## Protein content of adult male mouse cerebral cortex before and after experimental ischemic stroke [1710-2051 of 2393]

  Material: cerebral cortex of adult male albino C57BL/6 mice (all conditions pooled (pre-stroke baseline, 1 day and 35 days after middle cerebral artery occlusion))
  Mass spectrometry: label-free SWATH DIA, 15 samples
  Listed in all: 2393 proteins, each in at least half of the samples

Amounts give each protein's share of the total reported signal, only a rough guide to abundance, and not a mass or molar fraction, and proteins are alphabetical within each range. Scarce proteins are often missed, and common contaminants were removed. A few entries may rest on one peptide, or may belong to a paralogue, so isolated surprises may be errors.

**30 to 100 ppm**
Aacs (Acetoacetyl-CoA synthetase) [Q9D2R0]; Abhd6 (Monoacylglycerol lipase ABHD6) [Q8R2Y0]; Acadvl (Very long-chain specific acyl-CoA dehydrogenase, mitochondrial) [P50544]; Acsl1 (Long-chain-fatty-acid--CoA ligase 1) [P41216]; Arhgap26 (Rho GTPase-activating protein 26) [Q6ZQ82]; Atp6ap2 (Renin receptor) [Q9CYN9]; Atp6v0c (V-type proton ATPase 16 kDa proteolipid subunit c) [P63082]; Avl9 (Late secretory pathway protein AVL9 homolog) [Q80U56]; Bcap31 (B-cell receptor-associated protein 31) [Q61335]; C1qb (Complement C1q subcomponent subunit B) [P14106]; Chl1 (Neural cell adhesion molecule L1-like protein) [P70232].
Clu (Clusterin) [Q06890]; Cpt1c (Palmitoyl thioesterase CPT1C) [Q8BGD5]; Ctnna1 (Catenin alpha-1) [P26231]; Diras1 (GTP-binding protein Di-Ras1) [Q91Z61]; Dnajb11 (DnaJ homolog subfamily B member 11) [Q99KV1]; Eif3j2 (Eukaryotic translation initiation factor 3 subunit J-B) [Q66JS6]; Eif4b (Eukaryotic translation initiation factor 4B) [Q8BGD9]; Fkbp3 (Peptidyl-prolyl cis-trans isomerase FKBP3) [Q62446]; Glrx5 (Glutaredoxin-related protein 5, mitochondrial) [Q80Y14]; Grpel1 (GrpE protein homolog 1, mitochondrial) [Q99LP6]; Hdac6 (Protein deacetylase HDAC6) [Q9Z2V5].
Hsd17b12 (Very-long-chain 3-oxoacyl-CoA reductase) [O70503]; Kpna3 (Importin subunit alpha-4) [O35344]; L2hgdh (L-2-hydroxyglutarate dehydrogenase, mitochondrial) [Q91YP0]; Lsm3 (U6 snRNA-associated Sm-like protein LSm3) [P62311]; Man2c1 (Alpha-mannosidase 2C1) [Q91W89]; Mcu (Calcium uniporter protein, mitochondrial) [Q3UMR5]; Mettl26 (Methyltransferase-like 26) [Q9DCS2]; Nfs1 (Cysteine desulfurase) [Q9Z1J3]; Oscp1 (Protein OSCP1) [Q8BHW2]; Pfas (Phosphoribosylformylglycinamidine synthase) [Q5SUR0]; Pgls (6-phosphogluconolactonase) [Q9CQ60].
Pgrmc2 (Membrane-associated progesterone receptor component 2) [Q80UU9]; Plaa (Phospholipase A-2-activating protein) [P27612]; Plec (Plectin) [Q9QXS1]; Psip1 (PC4 and SFRS1-interacting protein) [Q99JF8]; Rims1 (Regulating synaptic membrane exocytosis protein 1) [Q99NE5]; RO60 (RNA-binding protein Ro60) [O08848]; Rpl26 (Large ribosomal subunit protein uL24) [P61255]; Rpl34 (Large ribosomal subunit protein eL34) [Q9D1R9]; Rps21 (Small ribosomal subunit protein eS21) [Q9CQR2]; Slc25a25 (Mitochondrial adenyl nucleotide antiporter SLC25A25) [A2ASZ8]; Snx2 (Sorting nexin-2) [Q9CWK8].
Srsf2 (Serine/arginine-rich splicing factor 2) [Q62093]; Stmn3 (Stathmin-3) [O70166]; Strn3 (Striatin-3) [Q9ERG2]; Sub1 (Activated RNA polymerase II transcriptional coactivator p15) [P11031]; Sumo2 (Small ubiquitin-related modifier 2) [P61957]; Svop (Synaptic vesicle 2-related protein) [Q8BFT9]; Tbrg4 (FAST kinase domain-containing protein 4) [Q91YM4]; Txnrd2 (Thioredoxin reductase 2, mitochondrial) [Q9JLT4]; Uba3 (NEDD8-activating enzyme E1 catalytic subunit) [Q8C878]; Vti1b (Vesicle transport through interaction with t-SNAREs homolog 1B) [O88384].

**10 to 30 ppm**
Abcg2 (Broad substrate specificity ATP-binding cassette transporter ABCG2) [Q7TMS5]; Abhd10 (Palmitoyl-protein thioesterase ABHD10, mitochondrial) [Q6PE15]; Ablim2 (Actin-binding LIM protein 2) [Q8BL65]; Adam11 (Disintegrin and metalloproteinase domain-containing protein 11) [Q9R1V4]; Adcy9 (Adenylate cyclase type 9) [P51830]; Adprh (ADP-ribosylhydrolase ARH1) [P54923]; Adrm1 (Proteasomal ubiquitin receptor ADRM1) [Q9JKV1]; Agpat3 (1-acyl-sn-glycerol-3-phosphate acyltransferase gamma) [Q9D517]; Aifm3 (Apoptosis-inducing factor 3) [Q3TY86]; Aimp1 (Aminoacyl tRNA synthase complex-interacting multifunctional protein 1) [P31230]; Anxa11 (Annexin A11) [P97384]; Anxa3 (Annexin A3) [O35639]; Ap3m1 (AP-3 complex subunit mu-1) [Q9JKC8]; Ap3s1 (AP-3 complex subunit sigma-1) [Q9DCR2]; Ap3s2 (AP-3 complex subunit sigma-2) [Q8BSZ2]; Apba1 (Amyloid-beta A4 precursor protein-binding family A member 1) [B2RUJ5]; Apex1 (DNA repair nuclease/redox regulator APEX1) [P28352]; Apool (MICOS complex subunit Mic27) [Q78IK4]; Arfgef1 (Brefeldin A-inhibited guanine nucleotide-exchange protein 1) [G3X9K3]; Arfgef2 (Brefeldin A-inhibited guanine nucleotide-exchange protein 2) [A2A5R2]; Arfgef3 (Brefeldin A-inhibited guanine nucleotide-exchange protein 3) [Q3UGY8]; Armc1 (Armadillo repeat-containing protein 1) [Q9D7A8].
Armt1 (Damage-control phosphatase ARMT1) [A6H630]; Atg7 (Ubiquitin-like modifier-activating enzyme ATG7) [Q9D906]; Atp5if1 (ATPase inhibitor, mitochondrial) [O35143]; Babam2 (BRISC and BRCA1-A complex member 2) [Q8K3W0]; Bag6 (Large proline-rich protein BAG6) [Q9Z1R2]; Bcas3 (BCAS3 microtubule associated cell migration factor) [Q8CCN5]; Brinp1 (BMP/retinoic acid-inducible neural-specific protein 1) [Q920P3]; Ca4 (Carbonic anhydrase 4) [Q64444]; Cad (Multifunctional protein CAD) [B2RQC6]; Camk1 (Calcium/calmodulin-dependent protein kinase type 1) [Q91YS8]; Capn5 (Calpain-5) [O08688]; Cars1 (Cysteine--tRNA ligase, cytoplasmic) [Q9ER72]; Cbr3 (Carbonyl reductase [NADPH] 3) [Q8K354]; Cbx3 (Chromobox protein homolog 3) [P23198]; Cep170 (Centrosomal protein of 170 kDa) [Q6A065]; Chmp6 (Charged multivesicular body protein 6) [P0C0A3]; Chordc1 (Cysteine and histidine-rich domain-containing protein 1) [Q9D1P4]; Chp1 (Calcineurin B homologous protein 1) [P61022]; Cit (Citron Rho-interacting kinase) [P49025]; Ckap4 (Cytoskeleton-associated protein 4) [Q8BMK4]; Clmn (Calmin) [Q8C5W0]; Clptm1 (Putative lipid scramblase CLPTM1) [Q8VBZ3].
Cmpk2 (UMP-CMP kinase 2, mitochondrial) [Q3U5Q7]; Cmtm5 (CKLF-like MARVEL transmembrane domain-containing protein 5) [Q9D6G9]; Cnpy2 (Protein canopy homolog 2) [Q9QXT0]; Cntfr (Ciliary neurotrophic factor receptor subunit alpha) [O88507]; Cops7a (COP9 signalosome complex subunit 7a) [Q9CZ04]; Copz1 (Coatomer subunit zeta-1) [P61924]; Cpne1 (Copine-1) [Q8C166]; Cpne4 (Copine-4) [Q8BLR2]; Crkl (Crk-like protein) [P47941]; Csnk1a1 (Casein kinase I isoform alpha) [Q8BK63]; Cul4b (Cullin-4B) [A2A432]; Cyb5r1 (NADH-cytochrome b5 reductase 1) [Q9DB73]; Dab2ip (Disabled homolog 2-interacting protein) [Q3UHC7]; Dad1 (Dolichyl-diphosphooligosaccharide--protein glycosyltransferase subunit DAD1) [P61804]; Dcaf7 (DDB1- and CUL4-associated factor 7) [P61963]; Dclk2 (Serine/threonine-protein kinase DCLK2) [Q6PGN3]; Dcun1d1 (DCN1-like protein 1) [Q9QZ73]; Dhrs7b (Dehydrogenase/reductase SDR family member 7B) [Q99J47]; Dhx15 (ATP-dependent RNA helicase DHX15) [O35286]; Dhx30 (ATP-dependent RNA helicase DHX30) [Q99PU8]; Drg1 (Developmentally-regulated GTP-binding protein 1) [P32233]; Dtd1 (D-aminoacyl-tRNA deacylase 1) [Q9DD18].
Eci2 (Enoyl-CoA delta isomerase 2) [Q9WUR2]; Ecsit (Evolutionarily conserved signaling intermediate in Toll pathway, mitochondrial) [Q9QZH6]; Efnb1 (Ephrin-B1) [P52795]; Eif3h (Eukaryotic translation initiation factor 3 subunit H) [Q91WK2]; Eif3m (Eukaryotic translation initiation factor 3 subunit M) [Q99JX4]; Eif4g3 (Eukaryotic translation initiation factor 4 gamma 3) [Q80XI3]; Eipr1 (EARP and GARP complex-interacting protein 1) [Q8K0G5]; Elmo2 (Engulfment and cell motility protein 2) [Q8BHL5]; Emb (Embigin) [P21995]; Emc2 (ER membrane protein complex subunit 2) [Q9CRD2]; Emc3 (ER membrane protein complex subunit 3) [Q99KI3]; F8a1 (40-kDa huntingtin-associated protein) [Q00558]; Fabp5 (Fatty acid-binding protein 5) [Q05816]; Fam114a2 (Protein FAM114A2) [Q8VE88]; Fam169a (Soluble lamin-associated protein of 75 kDa) [Q5XG69]; Fam171a2 (Protein FAM171A2) [A2A699]; Fech (Ferrochelatase, mitochondrial) [P22315]; Flad1 (FAD synthase) [Q8R123]; Fmn2 (Formin-2) [Q9JL04]; Fmr1 (Fragile X messenger ribonucleoprotein 1) [P35922]; Frrs1l (DOMON domain-containing protein FRRS1L) [B1AXV0]; Fsd1 (Fibronectin type III and SPRY domain-containing protein 1) [Q7TPM6].
Gabarapl2 (Gamma-aminobutyric acid receptor-associated protein-like 2) [P60521]; Galk1 (Galactokinase) [Q9R0N0]; Gatd1 (Glutamine amidotransferase-like class 1 domain-containing protein 1) [Q8BFQ8]; Gbe1 (1,4-alpha-glucan-branching enzyme) [Q9D6Y9]; Gclm (Glutamate--cysteine ligase regulatory subunit) [O09172]; Gcn1 (Stalled ribosome sensor GCN1) [E9PVA8]; Gfm1 (Elongation factor G, mitochondrial) [Q8K0D5]; Gga1 (ADP-ribosylation factor-binding protein GGA1) [Q8R0H9]; Gga3 (ADP-ribosylation factor-binding protein GGA3) [Q8BMI3]; Ghitm (Growth hormone-inducible transmembrane protein) [Q91VC9]; Glb1 (Beta-galactosidase) [P23780]; Gmppa (Mannose-1-phosphate guanylyltransferase regulatory subunit alpha) [Q922H4]; Golt1b (Vesicle transport protein GOT1B) [Q9CR60]; Gorasp2 (Golgi reassembly-stacking protein 2) [Q99JX3]; Gpr37 (Prosaposin receptor GPR37) [Q9QY42]; Gstk1 (Glutathione S-transferase kappa 1) [Q9DCM2]; Gstz1 (Maleylacetoacetate isomerase) [Q9WVL0]; Gtpbp1 (GTP-binding protein 1) [O08582]; Gys1 (Glycogen [starch] synthase, muscle) [Q9Z1E4]; Hapln2 (Hyaluronan and proteoglycan link protein 2) [Q9ESM3]; Hars1 (Histidine--tRNA ligase, cytoplasmic) [Q61035]; Hdgf (Hepatoma-derived growth factor) [P51859].
Hdlbp (Vigilin) [Q8VDJ3]; Hmgcs1 (Hydroxymethylglutaryl-CoA synthase, cytoplasmic) [Q8JZK9]; Hnrnpf (Heterogeneous nuclear ribonucleoprotein F) [Q9Z2X1]; Hnrnph1 (Heterogeneous nuclear ribonucleoprotein H) [O35737]; Hsdl1 (Inactive hydroxysteroid dehydrogenase-like protein 1) [Q8BTX9]; Htra2 (Serine protease HTRA2, mitochondrial) [Q9JIY5]; Huwe1 (E3 ubiquitin-protein ligase HUWE1) [Q7TMY8]; Idi1 (Isopentenyl-diphosphate Delta-isomerase 1) [P58044]; Iglon5 (IgLON family member 5) [Q8HW98]; Igsf21 (Immunoglobulin superfamily member 21) [Q7TNR6]; Ilk (Scaffold protein ILK) [O55222]; Inpp5a (Inositol polyphosphate-5-phosphatase A) [Q7TNC9]; Ipcef1 (Interactor protein for cytohesin exchange factors 1) [Q5DU31]; Ipo9 (Importin-9) [Q91YE6]; Ist1 (IST1 homolog) [Q9CX00]; Itgav (Integrin alpha-V) [P43406]; Kalrn (Kalirin) [A2CG49]; Klc2 (Kinesin light chain 2) [O88448]; Kpna6 (Importin subunit alpha-7) [O35345]; Lamtor1 (Ragulator complex protein LAMTOR1) [Q9CQ22]; Lcp1 (Plastin-2) [Q61233]; Lgi2 (Leucine-rich repeat LGI family member 2) [Q8K4Z0].
Lnpk (Endoplasmic reticulum junction formation protein lunapark) [Q7TQ95]; Lsm12 (Protein LSM12) [Q9D0R8]; Lypla1 (Acyl-protein thioesterase 1) [P97823]; Lyplal1 (Lysophospholipase-like protein 1) [Q3UFF7]; Magi2 (Membrane-associated guanylate kinase, WW and PDZ domain-containing protein 2) [Q9WVQ1]; Map6d1 (MAP6 domain-containing protein 1) [Q14BB9]; Mapk10 (Mitogen-activated protein kinase 10) [Q61831]; Mapk8ip3 (C-Jun-amino-terminal kinase-interacting protein 3) [Q9ESN9]; Mapre1 (Microtubule-associated protein RP/EB family member 1) [Q61166]; Mark1 (Serine/threonine-protein kinase MARK1) [Q8VHJ5]; Mast3 (Microtubule-associated serine/threonine-protein kinase 3) [Q3U214]; Mblac2 (Acyl-coenzyme A thioesterase MBLAC2) [Q8BL86]; Mecr (Enoyl-[acyl-carrier-protein] reductase, mitochondrial) [Q9DCS3]; Mlec (Malectin) [Q6ZQI3]; Mmab (Corrinoid adenosyltransferase MMAB) [Q9D273]; Mob4 (MOB-like protein phocein) [Q6PEB6]; Mogs (Mannosyl-oligosaccharide glucosidase) [Q80UM7]; Mrps34 (Small ribosomal subunit protein mS34) [Q9JIK9]; Mrps9 (Small ribosomal subunit protein uS9m) [Q9D7N3]; Msn (Moesin) [P26041]; Mtatp6 (ATP synthase F(0) complex subunit a) [P00848]; Mtpn (Myotrophin) [P62774].
Myo1d (Unconventional myosin-Id) [Q5SYD0]; Nadk2 (NAD kinase 2, mitochondrial) [Q8C5H8]; Nck2 (Cytoplasmic protein NCK2) [O55033]; Ncstn (Nicastrin) [P57716]; Ndufb1 (NADH dehydrogenase [ubiquinone] 1 beta subcomplex subunit 1) [P0DN34]; Ndufs5 (NADH dehydrogenase [ubiquinone] iron-sulfur protein 5) [Q99LY9]; Necab1 (N-terminal EF-hand calcium-binding protein 1) [Q8BG18]; Necab2 (N-terminal EF-hand calcium-binding protein 2) [Q91ZP9]; Nfia (Nuclear factor 1 A-type) [Q02780]; Nit2 (Omega-amidase NIT2) [Q9JHW2]; Nlgn2 (Neuroligin-2) [Q69ZK9]; Nln (Neurolysin, mitochondrial) [Q91YP2]; Nova2 (RNA-binding protein Nova-2) [A0A1W2P872]; Nrn1 (Neuritin) [Q8CFV4]; Ntrk2 (BDNF/NT-3 growth factors receptor) [P15209]; Nucb1 (Nucleobindin-1) [Q02819]; Nudt2 (Bis(5'-nucleosyl)-tetraphosphatase [asymmetrical]) [P56380]; Ocrl (Inositol polyphosphate 5-phosphatase OCRL) [Q6NVF0]; Osbp (Oxysterol-binding protein 1) [Q3B7Z2]; Osbpl8 (Oxysterol-binding protein-related protein 8) [B9EJ86]; Padi2 (Protein-arginine deiminase type-2) [Q08642]; Pafah1b3 (Platelet-activating factor acetylhydrolase IB subunit alpha1) [Q61205].
Pcbp1 (Poly(rC)-binding protein 1) [P60335]; Pcsk1n (ProSAAS) [Q9QXV0]; Pdap1 (28 kDa heat- and acid-stable phosphoprotein) [Q3UHX2]; Pdp1 ([Pyruvate dehydrogenase [acetyl-transferring]]-phosphatase 1, mitochondrial) [Q3UV70]; Pdpr (Pyruvate dehydrogenase phosphatase regulatory subunit, mitochondrial) [Q7TSQ8]; Pef1 (Peflin) [Q8BFY6]; Pgam5 (Serine/threonine-protein phosphatase PGAM5, mitochondrial) [Q8BX10]; Pigk (GPI-anchor transamidase) [Q9CXY9]; Pigs (GPI-anchor transamidase component PIGS) [Q6PD26]; Pik3r4 (Phosphoinositide 3-kinase regulatory subunit 4) [Q8VD65]; Plcl1 (Inactive phospholipase C-like protein 1) [Q3USB7]; Plxna1 (Plexin-A1) [P70206]; Ppm1b (Protein phosphatase 1B) [P36993]; Ppm1f (Protein phosphatase 1F) [Q8CGA0]; Ppm1g (Protein phosphatase 1G) [Q61074]; Ppp1r21 (Protein phosphatase 1 regulatory subunit 21) [Q3TDD9]; Ppp6r2 (Serine/threonine-protein phosphatase 6 regulatory subunit 2) [Q8R3Q2]; Prkaa2 (5'-AMP-activated protein kinase catalytic subunit alpha-2) [Q8BRK8]; Prkar1a (cAMP-dependent protein kinase type I-alpha regulatory subunit) [Q9DBC7]; Prmt8 (Protein arginine N-methyltransferase 8) [Q6PAK3]; Prodh (Proline dehydrogenase 1, mitochondrial) [Q9WU79]; Prpf19 (Pre-mRNA-processing factor 19) [Q99KP6].
Prune2 (Protein prune homolog 2) [Q52KR3]; Psme1 (Proteasome activator complex subunit 1) [P97371]; Psme3 (Proteasome activator complex subunit 3) [P61290]; Psph (Phosphoserine phosphatase) [Q99LS3]; Pten (Phosphatidylinositol 3,4,5-trisphosphate 3-phosphatase and dual-specificity protein phosphatase PTEN) [O08586]; Ptgds (Prostaglandin-H2 D-isomerase) [O09114]; Ptk2 (Focal adhesion kinase 1) [P34152]; Rab12 (Ras-related protein Rab-12) [P35283]; Rab23 (Ras-related protein Rab-23) [P35288]; Rab39b (Ras-related protein Rab-39B) [Q8BHC1]; Ralgapb (Ral GTPase-activating protein subunit beta) [Q8BQZ4]; Ranbp3 (Ran-binding protein 3) [Q9CT10]; Rap1a (Ras-related protein Rap-1A) [P62835]; Rasgef1b (Ras-GEF domain-containing family member 1B) [Q8JZL7]; Rbbp4 (Histone-binding protein RBBP4) [Q60972]; Rbm39 (RNA-binding protein 39) [Q8VH51]; Rdx (Radixin) [P26043]; Reep2 (Receptor expression-enhancing protein 2) [Q8VCD6]; Retreg3 (Reticulophagy regulator 3) [Q9CQV4]; Rftn2 (Raftlin-2) [Q8CHX7]; Rgs7bp (Regulator of G-protein signaling 7-binding protein) [Q8BQP9]; Rhot1 (Mitochondrial Rho GTPase 1) [Q8BG51].
Ric8a (Chaperone Ric-8A) [Q3TIR3]; Rps27 (Small ribosomal subunit protein eS27) [Q6ZWU9]; Rragc (Ras-related GTP-binding protein C) [Q99K70]; Rras (Ras-related protein R-Ras) [P10833]; Rsu1 (Ras suppressor protein 1) [Q01730]; Sacs (Sacsin) [Q9JLC8]; Scfd1 (Sec1 family domain-containing protein 1) [Q8BRF7]; Scn1b (Sodium channel regulatory subunit beta-1) [P97952]; Scp2 (Sterol carrier protein 2) [P32020]; Scyl2 (SCY1-like protein 2) [Q8CFE4]; Serpinb1a (Leukocyte elastase inhibitor A) [Q9D154]; Sf1 (Splicing factor 1) [Q64213]; Sh3bgrl3 (SH3 domain-binding glutamic acid-rich-like protein 3) [Q91VW3]; Sh3glb1 (Endophilin-B1) [Q9JK48]; Sirt5 (NAD-dependent protein deacylase sirtuin-5, mitochondrial) [Q8K2C6]; Slc1a1 (Excitatory amino acid transporter 3) [P51906]; Slc25a10 (Mitochondrial dicarboxylate carrier) [Q9QZD8]; Slc27a1 (Long-chain fatty acid transport protein 1) [Q60714]; Slc4a8 (Electroneutral sodium bicarbonate exchanger 1) [Q8JZR6]; Slc9a1 (Sodium/hydrogen exchanger 1) [Q61165]; Smad9 (Mothers against decapentaplegic homolog 9) [Q9JIW5]; Snw1 (SNW domain-containing protein 1) [Q9CSN1].
Sord (Sorbitol dehydrogenase) [Q64442]; Sort1 (Sortilin) [Q6PHU5]; Srp68 (Signal recognition particle subunit SRP68) [Q8BMA6]; Srsf10 (Serine/arginine-rich splicing factor 10) [Q9R0U0]; Srsf4 (Serine/arginine-rich splicing factor 4) [Q8VE97]; Ssbp1 (Single-stranded DNA-binding protein, mitochondrial) [Q9CYR0]; Stim1 (Stromal interaction molecule 1) [P70302]; Strn4 (Striatin-4) [P58404]; Tapt1 (Transmembrane anterior posterior transformation protein 1) [Q4VBD2]; Tbcb (Tubulin-folding cofactor B) [Q9D1E6]; Tex2 (Testis-expressed protein 2) [Q6ZPJ0]; Tfam (Transcription factor A, mitochondrial) [P40630]; Th (Tyrosine 3-monooxygenase) [P24529]; Timm13 (Mitochondrial import inner membrane translocase subunit Tim13) [P62075]; Timm8a1 (Mitochondrial import inner membrane translocase subunit Tim8 A) [Q9WVA2]; Tinagl1 (Tubulointerstitial nephritis antigen-like) [Q99JR5]; Tmem38a (Trimeric intracellular cation channel type A) [Q3TMP8]; Tmod1 (Tropomodulin-1) [P49813]; Tmx3 (Protein disulfide-isomerase TMX3) [Q8BXZ1]; Tnks1bp1 (182 kDa tankyrase-1-binding protein) [P58871]; Tpbg (Trophoblast glycoprotein) [Q9Z0L0]; Trpv2 (Transient receptor potential cation channel subfamily V member 2) [Q9WTR1].
Tsfm (Elongation factor Ts, mitochondrial) [Q9CZR8]; Txndc12 (Thioredoxin domain-containing protein 12) [Q9CQU0]; Uba6 (Ubiquitin-like modifier-activating enzyme 6) [Q8C7R4]; Ube2l3 (Ubiquitin-conjugating enzyme E2 L3) [P68037]; Ube2v2 (Ubiquitin-conjugating enzyme E2 variant 2) [Q9D2M8]; Unc13a (Protein unc-13 homolog A) [Q4KUS2]; Uqcr11 (Cytochrome b-c1 complex subunit 10) [Q9CPX8]; Urod (Uroporphyrinogen decarboxylase) [P70697]; Usp46 (Ubiquitin carboxyl-terminal hydrolase 46) [P62069]; Usp7 (Ubiquitin carboxyl-terminal hydrolase 7) [Q6A4J8]; Usp9x (Ubiquitin carboxyl-terminal hydrolase 9X) [P70398]; Vkorc1l1 (Vitamin K epoxide reductase complex subunit 1-like protein 1) [Q6TEK5]; Vmp1 (Vacuole membrane protein 1) [Q99KU0]; Vps13c (Intermembrane lipid transfer protein VPS13C) [Q8BX70]; Vps26c (Vacuolar protein sorting-associated protein 26C) [O35075]; Vps33a (Vacuolar protein sorting-associated protein 33A) [Q9D2N9]; Vps33b (Vacuolar protein sorting-associated protein 33B) [P59016]; Washc4 (WASH complex subunit 4) [Q3UMB9]; Wdr13 (WD repeat-containing protein 13) [Q91V09]; Wfs1 (Wolframin) [P56695]; Xpo5 (Exportin-5) [Q924C1]; Zc2hc1a (Zinc finger C2HC domain-containing protein 1A) [Q8BJH1].
Zfr (Zinc finger RNA-binding protein) [O88532]; Znf462 (Zinc finger protein 462) [B1AWL2].